## Uncharacterized protein CG43427 (CG43427) in Drosophila melanogaster

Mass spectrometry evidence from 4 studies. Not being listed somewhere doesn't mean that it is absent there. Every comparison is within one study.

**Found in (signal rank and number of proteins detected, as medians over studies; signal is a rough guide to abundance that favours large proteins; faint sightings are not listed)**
- embryo | rank 800 of 1600 (1 study)
- larva | rank 3200 of 5100 (2 studies, 3100 to 3200)
- prepupa | rank 3900 of 6900 (1 study)

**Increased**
- Drosophila S2R+ cells; Fl(2)d knockdown vs lacZ control knockdown: 2.1-fold (n=4)